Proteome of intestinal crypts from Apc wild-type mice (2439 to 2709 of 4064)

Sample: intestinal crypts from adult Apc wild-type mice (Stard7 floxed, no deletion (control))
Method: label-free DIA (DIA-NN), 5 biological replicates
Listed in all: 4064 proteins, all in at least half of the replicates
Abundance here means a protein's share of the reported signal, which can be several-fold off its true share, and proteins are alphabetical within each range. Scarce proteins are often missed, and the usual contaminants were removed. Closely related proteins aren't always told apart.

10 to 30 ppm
gene name,accession,protein
Ablim1,Q8K4G5,Actin-binding LIM protein 1
Abraxas2,Q3TCJ1,BRISC complex subunit Abraxas 2
Acaca,Q5SWU9,Acetyl-CoA carboxylase 1
Acyp1,P56376,Acylphosphatase-1
Adar,Q99MU3,Double-stranded RNA-specific adenosine deaminase
Adss2,P46664,Adenylosuccinate synthetase isozyme 2
Ak4,Q9WUR9,"Adenylate kinase 4, mitochondrial"
Akr7a2,Q8CG76,Aflatoxin B1 aldehyde reductase member 2
Aldh16a1,Q571I9,Aldehyde dehydrogenase family 16 member A1
Ampd3,O08739,AMP deaminase 3
Ap1m2,Q9WVP1,AP-1 complex subunit mu-2
Arfgef1,G3X9K3,Brefeldin A-inhibited guanine nucleotide-exchange protein 1
Arid5b,Q8BM75,AT-rich interactive domain-containing protein 5B
Atn1,O35126,Atrophin-1
Atp5mk,Q78IK2,"ATP synthase F(0) complex subunit k, mitochondrial"
Atp7a,Q64430,Copper-transporting ATPase 1
Atpaf1,Q811I0,ATP synthase mitochondrial F1 complex assembly factor 1
B3galt5,Q9JI67,"Beta-1,3-galactosyltransferase 5"
Bax,Q07813,Apoptosis regulator BAX
Bcat2,O35855,"Branched-chain-amino-acid aminotransferase, mitochondrial"
Bms1,Q6PGF5,"BMS1 homolog, ribosome assembly protein (Yeast)"
Bop1,P97452,Ribosome biogenesis protein BOP1
C2cd2l,Q80X80,Phospholipid transfer protein C2CD2L
Cables1,Q9ESJ1,CDK5 and ABL1 enzyme substrate 1
Capn9,Q9D805,Calpain-9
Card10,P58660,Caspase recruitment domain-containing protein 10
Casz1,Q9CWL2,Zinc finger protein castor homolog 1
Cavin2,Q63918,Caveolae-associated protein 2
Ccdc186,Q8C9S4,Coiled-coil domain-containing protein 186
Cdk13,Q69ZA1,Cyclin-dependent kinase 13
Cdk5,P49615,Cyclin-dependent kinase 5
Cdx1,P18111,Homeobox protein CDX-1
Celsr1,O35161,Cadherin EGF LAG seven-pass G-type receptor 1
Cenatac,Q4VA36,Centrosomal AT-AC splicing factor
Cert1,Q9EQG9,Ceramide transfer protein
Ces1d,Q8VCT4,Carboxylesterase 1D
Chid1,Q922Q9,Chitinase domain-containing protein 1
Chp1,P61022,Calcineurin B homologous protein 1
Ciao2b,Q9D187,Cytosolic iron-sulfur assembly component 2B
Cln6,D6RE34,"Ceroid-lipofuscinosis, neuronal 6"
Cpsf6,Q6NVF9,Cleavage and polyadenylation specificity factor subunit 6
Crybg1,A0A0G2JG52,Crystallin beta-gamma domain-containing 1
Cryz,P47199,Quinone oxidoreductase
Ctdp1,Q7TSG2,RNA polymerase II subunit A C-terminal domain phosphatase
Ctps1,P70698,CTP synthase 1
Cutc,Q9D8X1,Copper homeostasis protein cutC homolog
Cyb5b,Q9CQX2,Cytochrome b5 type B
Czib,Q8BHG2,CXXC motif containing zinc binding protein
Ddx50,Q99MJ9,ATP-dependent RNA helicase DDX50
Ddx60,E9PZQ1,DExD/H box helicase 60
Dgcr8,Q9EQM6,Microprocessor complex subunit DGCR8
Dhx16,G3X8X0,RNA helicase
Dis3,Q9CSH3,Exosome complex exonuclease RRP44
Dmd,P11531,Dystrophin
Dmtn,Q9WV69,Dematin
Dnaaf5,B9EJR8,Dynein axonemal assembly factor 5
Dnajb14,Q149L6,DnaJ homolog subfamily B member 14
Dnajc2,P54103,DnaJ homolog subfamily C member 2
Dnajc4,Q9D844,DnaJ homolog subfamily C member 4
Dnm1l,Q8K1M6,Dynamin-1-like protein
Dock5,B2RY04,Dedicator of cytokinesis protein 5
Dock7,Q8R1A4,Dedicator of cytokinesis protein 7
Ecsit,Q9QZH6,"Evolutionarily conserved signaling intermediate in Toll pathway, mitochondrial"
Edc4,Q3UJB9,Enhancer of mRNA-decapping protein 4
Eef2k,O08796,Eukaryotic elongation factor 2 kinase
Eftud2/Eef2,O08810,116 kDa U5 small nuclear ribonucleoprotein component
Ei24,Q61070,Etoposide-induced protein 2.4
Emc4,Q9CZX9,ER membrane protein complex subunit 4
Erc1,Q99MI1,ELKS/Rab6-interacting/CAST family member 1
Ess2,O70279,Splicing factor ESS-2 homolog
Fam98a,Q3TJZ6,Protein FAM98A
Fblim1,Q71FD7,Filamin-binding LIM protein 1
Fbn1,Q61554,Fibrillin-1
Fbxo42,Q6PDJ6,F-box only protein 42
Fchsd2,Q3USJ8,F-BAR and double SH3 domains protein 2
Fhit,O89106,Bis(5'-adenosyl)-triphosphatase
Flot1,O08917,Flotillin-1
Fnbp1l,Q8K012,Formin-binding protein 1-like
Fnbp4,Q6ZQ03,Formin-binding protein 4
Fnta,Q61239,Protein farnesyltransferase/geranylgeranyltransferase type-1 subunit alpha
Foxk2,Q3UCQ1,Forkhead box protein K2
Fut4,Q11127,"Alpha-(1,3)-fucosyltransferase 4"
Gar1,Q9CY66,H/ACA ribonucleoprotein complex subunit 1
Gatad2b,Q8VHR5,Transcriptional repressor p66-beta
Gga1,Q8R0H9,ADP-ribosylation factor-binding protein GGA1
Ggt6,Q6PDE7,Glutathione hydrolase 6
Gm1123,Q1RME4,CAR-like soluble protein
Gmppa,Q922H4,Mannose-1-phosphate guanylyltransferase regulatory subunit alpha
Gna11,P21278,Guanine nucleotide-binding protein subunit alpha-11
Golga3,P55937,Golgin subfamily A member 3
Gspt1,Q8R050,Eukaryotic peptide chain release factor GTP-binding subunit ERF3A
Gtf2e2,Q9D902,General transcription factor IIE subunit 2
Gtf2f2,Q8R0A0,General transcription factor IIF subunit 2
Guf1,Q8C3X4,"Translation factor Guf1, mitochondrial"
Gyg1,Q9R062,Glycogenin-1
Hbb-b2,P02089,Hemoglobin subunit beta-2
Hccs,P53702,Holocytochrome c-type synthase
Hmg20a,Q9DC33,High mobility group protein 20A
Hpdl,Q8K248,4-hydroxyphenylpyruvate dioxygenase-like protein
Hsdl2,Q2TPA8,Hydroxysteroid dehydrogenase-like protein 2
Iars1,Q8BU30,"Isoleucine--tRNA ligase, cytoplasmic"
Igkv12-44,A0A140T8M2,Immunoglobulin kappa variable 12-44
Il1rn,P25085,Interleukin-1 receptor antagonist protein
Inava,Q7TN12,Innate immunity activator protein
IntS13,Q8QZV7,Integrator complex subunit 13
Irf9,Q61179,Interferon regulatory factor 9
Itpr3,P70227,"Inositol 1,4,5-trisphosphate-gated calcium channel ITPR3"
Khdrbs3,Q9R226,"KH domain-containing, RNA-binding, signal transduction-associated protein 3"
Kif13a,Q9EQW7,Kinesin-like protein KIF13A
Lamc1,P02468,Laminin subunit gamma-1
Larp7,Q05CL8,La-related protein 7
Lcor,Q6ZPI3,Ligand-dependent corepressor
Ldb3,Q9JKS4,LIM domain-binding protein 3
Lemd2,Q6DVA0,LEM domain-containing protein 2
Lemd3,Q9WU40,Inner nuclear membrane protein Man1
Lgals1,P16045,Galectin-1
Lig1,P37913,DNA ligase 1
Lonp2,Q9DBN5,"Lon protease homolog 2, peroxisomal"
Lrch1,P62046,Leucine-rich repeat and calponin homology domain-containing protein 1
Lrrfip2,Q91WK0,Leucine-rich repeat flightless-interacting protein 2
Lsm14b,Q8CGC4,Protein LSM14 homolog B
Lsp1,P19973,Lymphocyte-specific protein 1
Ltf,P08071,Lactotransferrin
Mafk,Q61827,Transcription factor MafK
Map2k2,Q63932,Dual specificity mitogen-activated protein kinase kinase 2
Mars1,Q68FL6,"Methionine--tRNA ligase, cytoplasmic"
Mcm2,P97310,DNA replication licensing factor MCM2
Mcrip2,Q9CQB2,MAPK regulated corepressor interacting protein 2
Mdc1,Q5PSV9,Mediator of DNA damage checkpoint protein 1
Med10,Q9CXU0,Mediator of RNA polymerase II transcription subunit 10
Mff,Q6PCP5,Mitochondrial fission factor
Mink1,Q9JM52,Misshapen-like kinase 1
Mrpl30,Q9D7N6,Large ribosomal subunit protein uL30m
Mrps30,Q9D0G0,Large ribosomal subunit protein mL65
Mrps31,Q61733,Small ribosomal subunit protein mS31
Msh6,P54276,DNA mismatch repair protein Msh6
Mtco2,P00405,Cytochrome c oxidase subunit 2
Mtif3,Q9CZD5,"Translation initiation factor IF-3, mitochondrial"
Mtrf1l,Q8BJU9,"Peptide chain release factor 1-like, mitochondrial"
Mtus1,Q5HZI1,Microtubule-associated tumor suppressor 1 homolog
Mycn,P03966,N-myc proto-oncogene protein
Nagpa,Q8BJ48,N-acetylglucosamine-1-phosphodiester alpha-N-acetylglucosaminidase
Nckap1,P28660,Nck-associated protein 1
Ncln,Q8VCM8,BOS complex subunit NCLN
Ncor2,Q9WU42,Nuclear receptor corepressor 2
Ndrg2,Q9QYG0,Protein NDRG2
Nifk,Q91VE6,MKI67 FHA domain-interacting nucleolar phosphoprotein
Nop10,Q9CQS2,H/ACA ribonucleoprotein complex subunit 3
Nop2,Q922K7,28S rRNA (cytosine-C(5))-methyltransferase
Nosip,Q9D6T0,Nitric oxide synthase-interacting protein
Npm3,Q9CPP0,Nucleoplasmin-3
Nqo2,Q9JI75,Ribosyldihydronicotinamide dehydrogenase [quinone]
Nsmce2,Q91VT1,E3 SUMO-protein ligase NSE2
Nubp2,Q9R061,Cytosolic Fe-S cluster assembly factor NUBP2
Nutf2,P61971,Nuclear transport factor 2
Oasl2,Q9Z2F2,2'-5'-oligoadenylate synthase-like protein 2
Opa1,P58281,"Dynamin-like GTPase OPA1, mitochondrial"
Pak1,O88643,Serine/threonine-protein kinase PAK 1
Pard3b,Q9CSB4,Partitioning defective 3 homolog B
Patj,Q63ZW7,InaD-like protein
Paxip1,Q6NZQ4,PAX-interacting protein 1
Pbrm1,Q8BSQ9,Protein polybromo-1
Pck2,Q8BH04,"Phosphoenolpyruvate carboxykinase [GTP], mitochondrial"
Pde12,Q3TIU4,"2',5'-phosphodiesterase 12"
Pex6,Q99LC9,Peroxisomal ATPase PEX6
Pgm1,Q9D0F9,Phosphoglucomutase-1
Phactr4,Q501J7,Phosphatase and actin regulator 4
Pkn1,P70268,Serine/threonine-protein kinase N1
Plcl2,Q8K394,Inactive phospholipase C-like protein 2
Pld1,Q9Z280,Phospholipase D1
Plekha2,Q9ERS5,Pleckstrin homology domain-containing family A member 2
Plekhg3,Q4VAC9,Pleckstrin homology domain-containing family G member 3
Plg,P20918,Plasminogen
Pmpca,Q9DC61,Mitochondrial-processing peptidase subunit alpha
Pofut2,Q8VHI3,GDP-fucose protein O-fucosyltransferase 2
Pole3,Q9JKP7,DNA polymerase epsilon subunit 3
Ppp1r21,Q3TDD9,Protein phosphatase 1 regulatory subunit 21
Prkar2a,P12367,cAMP-dependent protein kinase type II-alpha regulatory subunit
Prkcb,P68404,Protein kinase C beta type
Prrc2b,Q7TPM1,Protein PRRC2B
Prss2,P07146,Anionic trypsin-2
Prune1,Q8BIW1,Exopolyphosphatase PRUNE1
Psmb6,Q60692,Proteasome subunit beta type-6
Psmd7,P26516,26S proteasome non-ATPase regulatory subunit 7
Psmd8,Q9CX56,26S proteasome non-ATPase regulatory subunit 8
Psme3ip1,Q91WE2,PSME3-interacting protein
Ptgr2,Q8VDQ1,Prostaglandin reductase 2
Ptk7,Q8BKG3,Inactive tyrosine-protein kinase 7
Ptprk,P35822,Receptor-type tyrosine-protein phosphatase kappa
Pym1,Q8CHP5,Partner of Y14 and mago
Pzp,Q61838,Pregnancy zone protein
Rab11fip1,Q9D620,Rab11 family-interacting protein 1
Rab14,Q91V41,Ras-related protein Rab-14
Rab21,P35282,Ras-related protein Rab-21
Rad21,Q61550,Double-strand-break repair protein rad21 homolog
Rad23b,P54728,UV excision repair protein RAD23 homolog B
Raph1,F2Z3U3,Ras association (RalGDS/AF-6) and pleckstrin homology domains 1
Rbbp7,Q60973,Histone-binding protein RBBP7
Rbm27,Q5SFM8,RNA-binding protein 27
Retsat,Q64FW2,"All-trans-retinol 13,14-reductase"
Rfc4,Q99J62,Replication factor C subunit 4
Rnase4,Q9JJH1,Ribonuclease 4
Rnaseh2a,Q9CWY8,Ribonuclease H2 subunit A
Rnasel,Q05921,2-5A-dependent ribonuclease
Rnf13,O54965,E3 ubiquitin-protein ligase RNF13
Rnf214,Q8BFU3,RING finger protein 214
Rnmt,Q9D0L8,mRNA cap guanine-N(7) methyltransferase
Rnpep,Q8VCT3,Aminopeptidase B
Rpn2,Q9DBG6,Dolichyl-diphosphooligosaccharide--protein glycosyltransferase subunit 2
Rprd2,Q6NXI6,Regulation of nuclear pre-mRNA domain-containing protein 2
Rps6kb2,Q9Z1M4,Ribosomal protein S6 kinase beta-2
Rtf1,A2AQ19,RNA polymerase-associated protein RTF1 homolog
Sae1,Q9R1T2,SUMO-activating enzyme subunit 1
Sars2,Q9JJL8,"Serine--tRNA ligase, mitochondrial"
Scamp1,Q8K021,Secretory carrier-associated membrane protein 1
Scg2,Q03517,Secretogranin-2
Scly,Q9JLI6,Selenocysteine lyase
Sema4g,Q9WUH7,Semaphorin-4G
Sf3b1,Q99NB9,Splicing factor 3B subunit 1
Sfswap,Q3USH5,"Splicing factor, suppressor of white-apricot homolog"
Sfxn5,Q925N0,Sideroflexin-5
Sipa1l1,Q8C0T5,Signal-induced proliferation-associated 1-like protein 1
Sirt5,Q8K2C6,"NAD-dependent protein deacylase sirtuin-5, mitochondrial"
Slc25a13,Q9QXX4,"Electrogenic aspartate/glutamate antiporter SLC25A13, mitochondrial"
Slc27a1,Q60714,Long-chain fatty acid transport protein 1
Smarcc1/Smarcc2,P97496,SWI/SNF complex subunit SMARCC1
Snap23,O09044,Synaptosomal-associated protein 23
Snx4,Q91YJ2,Sorting nexin-4
Sowahb,Q8BZW2,Ankyrin repeat domain-containing protein SOWAHB
Src,P05480,Proto-oncogene tyrosine-protein kinase Src
Srprb,P47758,Signal recognition particle receptor subunit beta
St3gal3,P97325,"CMP-N-acetylneuraminate-beta-1,4-galactoside alpha-2,3-sialyltransferase"
Stard5,Q9EPQ7,StAR-related lipid transfer protein 5
Stk10,O55098,Serine/threonine-protein kinase 10
Stxbp2,Q64324,Syntaxin-binding protein 2
Sun2,Q8BJS4,SUN domain-containing protein 2
Svs5,P30933,Seminal vesicle secretory protein 5
Swap70,Q6A028,Switch-associated protein 70
Sycn,Q8VCK7,Syncollin
Synrg,Q5SV85,Synergin gamma
Taf1,Q80UV9,Transcription initiation factor TFIID subunit 1
Tanc1,Q0VGY8,Protein TANC1
Taok3,Q8BYC6,Serine/threonine-protein kinase TAO3
Tars2,Q3UQ84,"Threonine--tRNA ligase, mitochondrial"
Tbc1d4,Q8BYJ6,TBC1 domain family member 4
Thoc2,B1AZI6,THO complex subunit 2
Thop1,Q8C1A5,Thimet oligopeptidase
Timm44,O35857,Mitochondrial import inner membrane translocase subunit TIM44
Tppp,Q7TQD2,Tubulin polymerization-promoting protein
Tpx2,A2APB8,Targeting protein for Xklp2
Trim56,Q80VI1,E3 ubiquitin-protein ligase TRIM56
Trmt1,Q3TX08,tRNA (guanine(26)-N(2))-dimethyltransferase
Trmt5,Q9D0C4,tRNA (guanine(37)-N(1))-methyltransferase
Tsc22d1,P62500,TSC22 domain family protein 1
Ublcp1,Q8BGR9,Ubiquitin-like domain-containing CTD phosphatase 1
Ubr4,A2AN08,E3 ubiquitin-protein ligase UBR4
Ubr5,Q80TP3,E3 ubiquitin-protein ligase UBR5
Umps,P13439,Uridine 5'-monophosphate synthase
Usp14,Q9JMA1,Ubiquitin carboxyl-terminal hydrolase 14
Usp8,Q80U87,Ubiquitin carboxyl-terminal hydrolase 8
Utp18,Q5SSI6,U3 small nucleolar RNA-associated protein 18 homolog
Utp20,Q5XG71,Small subunit processome component 20 homolog
Utrn,E9Q6R7,Utrophin
Vamp3,P63024,Vesicle-associated membrane protein 3
Vma12,Q5SYH2,Vacuolar ATPase assembly protein VMA12
Wtap,Q9ER69,Pre-mRNA-splicing regulator WTAP
Zbtb7a,O88939,Zinc finger and BTB domain-containing protein 7A
Zmat2,Q9CPW7,Zinc finger matrin-type protein 2
Znf740,Q6NZQ6,Zinc finger protein 740
Znf787,Q8BIF9,Zinc finger protein 787
Zranb2,Q9R020,Zinc finger Ran-binding domain-containing protein 2